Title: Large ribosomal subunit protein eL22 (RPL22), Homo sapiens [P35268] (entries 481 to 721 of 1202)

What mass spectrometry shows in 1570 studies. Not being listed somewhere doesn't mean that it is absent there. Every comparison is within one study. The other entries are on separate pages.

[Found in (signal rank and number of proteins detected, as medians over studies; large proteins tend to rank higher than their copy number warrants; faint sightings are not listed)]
WM239A cells: #700 of 7200 (1 study)
HepAD38 cells: #550 of 4400 (1 study)
HaCaT cells: #400 of 2300 (10 studies, middle half 150 to 510)
glioblastoma: #490 of 3400 (8 studies, middle half 350 to 750)
skin: #370 of 2000 (15 studies, middle half 210 to 660)
Capan-2 cells: #410 of 2400 (3 studies, 330 to 750)
bronchial epithelial cells (Homo sapiens with Severe acute respiratory syndrome coronavirus 2): #610 of 5400 (1 study)
MDA-MB-436 cells: #340 of 1600 (1 study)
MKL-1 cells (Homo sapiens with Merkel cell polyomavirus): #530 of 3900 (1 study)
SCC61 cells: #490 of 3300 (1 study)
myocardium: #450 of 2800 (1 study)
HFF-1 cells (Homo sapiens with Human betaherpesvirus 5): #600 of 5100 (1 study)
SK-N-SH cells: #490 of 3300 (1 study)
Calu-3 cells (Homo sapiens with Severe acute respiratory syndrome coronavirus 2): #730 of 7400 (4 studies, 120 to 3300)
ACHN cells: #500 of 3400 (1 study)
neural stem cell spheroids: #440 of 2600 (1 study)
pericytes (Homo sapiens with Human immunodeficiency virus 1 with Severe acute respiratory syndrome coronavirus 2): #690 of 6500 (1 study)
hepatocyte spheroids: #490 of 3200 (3 studies, 320 to 1300)
oral squamous cell carcinoma tissue: #360 of 1700 (1 study)
HCC38 cells: #270 of 960 (1 study)
Ishikawa cells: #640 of 5400 (2 studies, 150 to 1100)
organotypic epidermis: #710 of 6700 (1 study)
iPSC-derived neural stem cells (Homo sapiens with Dengue virus): #340 of 1500 (1 study)
iPSC-derived neural stem cells (Homo sapiens with Zika virus): #340 of 1500 (1 study)
PEO1 cells: #690 of 6300 (1 study)
Caco-2 cells (Homo sapiens with Severe acute respiratory syndrome coronavirus 2): #620 of 5100 (4 studies, 290 to 820)
breast lobules: #260 of 900 (1 study)
Huh1 cells: #670 of 5900 (2 studies, 63 to 1300)
PLB-985 cells: #680 of 5900 (1 study)
tonsil: #530 of 3600 (2 studies, 320 to 740)
MKN45 cells: #440 of 2400 (1 study)
monocyte-derived macrophages: #580 of 4300 (9 studies, middle half 290 to 770)
lateral ganglionic eminence: #250 of 770 (1 study)
tumor interstitial fluid: #420 of 2200 (1 study)
striatum: #260 of 840 (1 study)
OE19 cells: #510 of 3200 (1 study)
melanoma tumor: #470 of 2700 (1 study)
heart: #470 of 2800 (5 studies, 400 to 810)
dorsal subventricular zone: #250 of 770 (1 study)
MAST109 cells: #840 of 8700 (1 study)
PL-21 cells: #690 of 5700 (1 study)
PANC-1 and stellate cell co-culture: #420 of 2200 (1 study)
coronary artery smooth muscle cells: #540 of 3600 (2 studies, 500 to 590)
fibroblasts (Homo sapiens with human cytomegalovirus): #740 of 6600 (1 study)
ileum: #540 of 3500 (1 study)
VCaP cells: #720 of 6300 (2 studies, 400 to 1000)
lung airway cells: #350 of 1500 (1 study)
EOL-1 cells: #700 of 5900 (1 study)
pancreatic stroma: #410 of 2000 (1 study)
U1 cells (Homo sapiens with Human immunodeficiency virus 1): #740 of 6400 (1 study)
skull: #660 of 5100 (1 study)
air-liquid interface bronchial epithelial cultures (Homo sapiens with Rhinovirus C): #400 of 1900 (1 study)
temporal cortex: #650 of 4800 (2 studies, 600 to 700)
ECRF24 cells: #540 of 3300 (1 study)
KARPAS-45 cells: #540 of 3400 (1 study)
HK-2 cells (Homo sapiens with Severe acute respiratory syndrome coronavirus 2): #620 of 4300 (1 study)
gingival crevicular fluid (Homo sapiens with microbial community): #470 of 2500 (1 study)
cortical neurons: #440 of 2200 (1 study)
esophageal epithelium: #470 of 2500 (1 study)
placental villi: #540 of 3200 (1 study)
ALL-SIL cells: #540 of 3300 (1 study)
RKO cells: #690 of 5200 (9 studies, middle half 450 to 850)
THP-1 cells (Homo sapiens with Mycobacterium marinum): #530 of 3100 (1 study)
stem cell-derived cardiomyocyte aggregates: #600 of 4000 (1 study)
low-grade serous ovarian carcinoma cell lines: #710 of 5500 (1 study)
92-1 cells: #520 of 2900 (1 study)
iPS cells: #600 of 3800 (4 studies, 86 to 1000)
SEM cells: #870 of 8100 (1 study)
lung: #560 of 3400 (9 studies, middle half 360 to 1300)
bone marrow leukemic blasts: #450 of 2200 (1 study)
Kasumi-1 cells: #650 of 4500 (3 studies, 140 to 1100)
cancer-associated fibroblasts: #800 of 6700 (2 studies, 220 to 1400)
UPMD2 cells: #550 of 3200 (1 study)
Ewing sarcoma cells: #840 of 7300 (1 study)
MM6 cells: #760 of 5900 (1 study)
LOUCY cells: #600 of 3600 (1 study)
NUGC-4 cells: #480 of 2300 (1 study)
OCI-AML5 cells: #760 of 5900 (1 study)
urinary bladder: #550 of 3100 (2 studies, 480 to 620)
dermal microvascular endothelial cells: #810 of 6700 (2 studies, 220 to 1400)
UPMM2 cells: #540 of 3000 (1 study)
bone marrow stromal cells: #530 of 2800 (2 studies, 460 to 600)
spleen: #570 of 3200 (1 study)
seminal vesicle: #430 of 1800 (1 study)
endometrial stromal cells: #360 of 1300 (1 study)
tumor: #800 of 6200 (1 study)
glomeruli: #370 of 1300 (4 studies, 210 to 950)
GAMG cells: #850 of 7000 (2 studies, 530 to 1200)
SeAx cells: #600 of 3500 (1 study)
distal colon: #400 of 1600 (1 study)
peripheral blood leukocytes: #650 of 4100 (1 study)
sperm: #590 of 3300 (8 studies, middle half 510 to 740)
Mast97 cells: #960 of 8700 (1 study)
NBL-S cells: #640 of 3900 (1 study)
SiHa cells (Homo sapiens with Human papillomavirus type 16): #640 of 3900 (1 study)
DKFZ-BT66 cells: #780 of 5700 (1 study)
SKM-1 cells: #800 of 6000 (1 study)
trigeminal ganglion: #490 of 2300 (1 study)
monocytes (Homo sapiens with Zika virus): #550 of 2800 (1 study)
iPSC-derived astrocytes (Homo sapiens with JC polyomavirus): #900 of 7600 (1 study)
BT-20 cells: #800 of 6000 (2 studies, 78 to 1500)
HPAC cells: #510 of 2400 (3 studies, 290 to 1300)
KBM-7 cells: #910 of 7500 (1 study)
pancreatic β-like cell spheroids: #510 of 2400 (1 study)
mammary xenograft tumor (Homo sapiens with Mus musculus): #940 of 8100 (1 study)
LS174T cells: #740 of 4700 (2 studies, 650 to 820)
BeWo b30 cells: #680 of 4000 (1 study)
monocytes: #580 of 2900 (4 studies, 140 to 1400)
sensorimotor cortex: #610 of 3200 (1 study)
reticulocytes: #370 of 1200 (1 study)
glioblastoma stem cells: #590 of 2900 (2 studies, 480 to 690)
ovarian carcinoma: #720 of 4400 (1 study)
proximal colon: #430 of 1600 (1 study)
placenta: #430 of 1600 (3 studies, 420 to 740)
MCF7-TR cells: #390 of 1300 (1 study)
articular cartilage: #680 of 3800 (2 studies, 260 to 1100)
UM-UC-3 cells: #710 of 4100 (2 studies, 260 to 1200)
HSB-2 cells: #640 of 3300 (1 study)
white matter: #660 of 3600 (3 studies, 620 to 2800)
NCI-H838 cells: #620 of 3100 (1 study)
RS4;11 cells: #850 of 5800 (1 study)
occipital cortex: #690 of 3800 (1 study)
occipital artery: #720 of 4200 (1 study)
arterial media: #290 of 670 (1 study)
hepatocytes: #670 of 3500 (7 studies, 480 to 950)
spinal cord: #320 of 820 (1 study)
bronchial epithelial cells (Homo sapiens with Severe acute respiratory syndrome-related coronavirus): #840 of 5400 (1 study)
middle temporal gyrus: #650 of 3200 (1 study)
UPMM3 cells: #650 of 3200 (1 study)
medulla oblongata: #620 of 2900 (1 study)
LM3 cells: #830 of 5300 (1 study)
amnion: #530 of 2100 (1 study)
SiHa cells: #440 of 1400 (1 study)
CD4+CCR6+ T cells: #820 of 5000 (1 study)
ReN-derived astrocytes: #560 of 2300 (1 study)
endothelial cells: #600 of 2700 (2 studies, 85 to 1100)
adipose tissue mast cells: #630 of 3000 (1 study)
bone marrow mesenchymal stromal cells: #820 of 4800 (2 studies, 130 to 1500)
NLF cells: #700 of 3600 (1 study)
skin mast cells: #640 of 2900 (1 study)
NB1 cells: #1100 of 8300 (2 studies, 160 to 2000)
sonicate fluid: #620 of 2700 (1 study)
NB4 cells: #840 of 4900 (2 studies, 640 to 1000)
thyroid: #530 of 1900 (3 studies, 350 to 1300)
pancreatic islets: #820 of 4700 (3 studies, 130 to 840)
small intestine epithelium: #360 of 890 (1 study)
sputum: #530 of 1900 (2 studies, 470 to 590)
trophoblast stem cells: #870 of 5200 (2 studies, 110 to 1600)
brown adipocytes: #670 of 3100 (1 study)
1411H cells: #550 of 2100 (1 study)
SET-2 cells: #940 of 5900 (1 study)
HGEK-16 gingival keratinocytes (Homo sapiens with Aggregatibacter aphrophilus with Aggregatibacter actinomycetemcomitans): #700 of 3300 (1 study)
MOLT-4 cells: #920 of 5600 (2 studies, 900 to 930)
pancreatic duct-like organoids: #880 of 5200 (2 studies, 860 to 910)
A549 cells (Homo sapiens with Simian adenovirus Y25 with Severe acute respiratory syndrome coronavirus 2): #980 of 6400 (1 study)
K029A cells: #1000 of 6600 (1 study)
OSU-CLL cells: #360 of 840 (1 study)
skeletal muscle organoids: #380 of 920 (1 study)
kidney stone: #250 of 400 (1 study)
RERF-LC-KJ cells: #730 of 3300 (1 study)
cerebellar white matter: #380 of 890 (1 study)
ME-1 cells: #970 of 5800 (1 study)
COR-L24 cells: #1200 of 8500 (1 study)
BT-474 cells: #960 of 5600 (3 studies, 250 to 2800)
Hs 578T cells: #970 of 5600 (2 studies, 550 to 1400)
bile: #580 of 2000 (2 studies)
MSTO-211H spheroids: #250 of 360 (1 study)
TT cells: #1200 of 8100 (1 study)
HSMM-C3 cells: #840 of 4100 (1 study)
placental villi (Homo sapiens with Zika virus): #750 of 3200 (1 study)
HCT-15 cells: #1000 of 5900 (2 studies, 160 to 1900)
amniotic fluid cells: #620 of 2200 (2 studies, 79 to 1200)
chorionic villi: #450 of 1100 (2 studies, 380 to 510)
intracranial artery: #270 of 420 (1 study)
A549 cells (Homo sapiens with Human adenovirus C serotype 5): #1000 of 5600 (1 study)
C-28/I2 cells: #820 of 3800 (1 study)
ileal surface epithelium: #430 of 1100 (1 study)
skeletal muscle myotubes: #780 of 3400 (2 studies, 220 to 1300)
luminal progenitor cells: #1000 of 5800 (1 study)
saliva (microbial community with Homo sapiens): #450 of 1100 (1 study)
kidney: #750 of 3100 (6 studies, 180 to 2300)
cerebral cortex: #920 of 4600 (6 studies, 210 to 2200)
NALM-6 cells: #1200 of 8100 (1 study)
paraganglioma: #800 of 3500 (1 study)
Expi293F cells: #800 of 3400 (1 study)
terminal ileum: #540 of 1500 (1 study)
subplate: #400 of 830 (1 study)
iPSC-derived myoblasts: #1000 of 5700 (1 study)
colorectal cancer organoids: #940 of 4600 (4 studies, 440 to 1400)
breast cell lines: #670 of 2300 (1 study)
femoral artery: #840 of 3600 (1 study)
MDA-MB-468 cells: #1000 of 5600 (5 studies, 390 to 2200)
lung microvascular endothelial cells: #950 of 4600 (1 study)
subcutaneous adipose tissue: #880 of 3900 (3 studies, 310 to 950)
skin-derived mast cells: #900 of 4100 (1 study)
tear fluid: #740 of 2700 (6 studies, 600 to 1300)
interventricular septum: #1100 of 5400 (1 study)
1BR3-hTERT cells: #1200 of 7400 (1 study)
upper respiratory tract swabs (Homo sapiens with Severe acute respiratory syndrome coronavirus 2): #500 of 1200 (1 study)
osteoblasts: #1200 of 7100 (1 study)
OV81.2 cells: #1200 of 7200 (1 study)
chorionic villus: #380 of 680 (1 study)
N/TERT-1 keratinocytes: #1200 of 6900 (1 study)
breast: #950 of 4200 (4 studies, 480 to 1200)
intervertebral disc: #540 of 1400 (1 study)
appendix: #660 of 2000 (1 study)
uterosacral ligament: #430 of 870 (1 study)
temporal artery: #950 of 4200 (1 study)
pluripotent stem cell-derived neurons: #940 of 4100 (1 study)
buccal epithelial cells: #310 of 440 (1 study)
cortical organoids: #1000 of 4800 (5 studies, 420 to 2800)
macrophages: #890 of 3600 (2 studies, 410 to 1400)
bladder cancer cell lines: #1000 of 4900 (1 study)
ARPE-19 cells: #1200 of 6600 (2 studies, 210 to 2200)
colon mucosa: #910 of 3700 (4 studies, 610 to 1200)
Ewing sarcoma xenograft tumors (Homo sapiens with Mus musculus): #1100 of 5600 (1 study)
aortic valve: #920 of 3800 (1 study)
cortex-derived Silk-Ovarioids: #360 of 580 (1 study)
nasal epithelium ALI culture (Homo sapiens with Severe acute respiratory syndrome coronavirus 2): #980 of 4300 (1 study)
medulla-derived Silk-Ovarioids: #360 of 580 (1 study)
pancreatic neuroendocrine neoplasm: #1200 of 7000 (1 study)
semen: #640 of 1800 (1 study)
gastric tumor tissue immune cells: #610 of 1600 (1 study)
HEK293T cells (Homo sapiens with Human immunodeficiency virus 2): #440 of 820 (1 study)
follicular fluid: #480 of 980 (1 study)
KM12L4a cells: #1200 of 5600 (1 study)
peripheral blood mononuclear cells: #1200 of 5900 (5 studies, 130 to 2100)
Huh7 cells (Homo sapiens with MERS coronavirus): #1300 of 6900 (1 study)
LNCaP-abl cells: #680 of 1900 (1 study)
hepatocyte-like cells: #900 of 3300 (1 study)
brain: #1100 of 4700 (5 studies, 260 to 1500)
adipocytes: #980 of 3700 (2 studies, 420 to 1500)
3D intestinal model: #530 of 1100 (1 study)
RMG-1 cells: #810 of 2500 (1 study)
iPSC-derived cortical neurons: #1200 of 5500 (2 studies, 190 to 2200)
visceral adipose tissue: #760 of 2300 (1 study)
myospheres: #800 of 2500 (1 study)
OV231 cells: #1400 of 7200 (1 study)
ML-2 cells: #1300 of 5800 (1 study)
BT40 cells: #1100 of 4600 (1 study)
colon submucosa/wall: #910 of 3000 (1 study)